== Caenorhabditis elegans pygl-1 – Alpha-1,4 glucan phosphorylase ==

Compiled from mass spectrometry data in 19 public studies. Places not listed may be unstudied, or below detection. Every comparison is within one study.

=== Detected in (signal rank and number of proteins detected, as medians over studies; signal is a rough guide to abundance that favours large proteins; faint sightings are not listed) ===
* embryo; no. 27 of 1900 (1 study)
* whole animal; no. 80 of 4700 (4 studies, 48 to 120)
* young adult; no. 95 of 1100 (3 studies, 68 to 280)
* whole organism; no. 220 of 4500 (5 studies, 150 to 280)
* gonad; no. 180 of 2500 (1 study)
* intestine; no. 310 of 2100 (1 study)
* whole worm; no. 330 of 1400 (1 study)
* adult worm; no. 430 of 2100 (1 study)

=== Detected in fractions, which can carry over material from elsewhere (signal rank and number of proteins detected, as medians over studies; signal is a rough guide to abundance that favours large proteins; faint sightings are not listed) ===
* whole-animal lysate, soluble fraction; no. 47 of 4000 (1 study)
* whole-animal lysate, insoluble fraction; no. 60 of 2700 (1 study)
* whole animal, insoluble fraction; no. 91 of 3900 (1 study)

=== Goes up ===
* single whole adult Caenorhabditis elegans worms; adult day 5 vs adult day 1: 1.6-fold (n=11)

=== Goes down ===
* single whole adult Caenorhabditis elegans worms; adult day 10 vs adult day 5: 2-fold (n=10)
* insoluble protein aggregates from Caenorhabditis elegans; day 6 vs day 0, wild type: 1.7-fold (n=3)

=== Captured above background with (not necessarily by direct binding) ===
* TurboID proximity-labelling pull-downs from adult Caenorhabditis elegans; TurboID::NPP-14 pull-down vs TurboID::PIE-1 3'UTR control: 2.3-fold (n=3)

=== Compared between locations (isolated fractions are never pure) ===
* Caenorhabditis elegans; gonad vs intestine, tissue pooled from five worms: 1.5-fold higher (n=4)
* Caenorhabditis elegans; gonad vs intestine: 6.9-fold higher (n=3)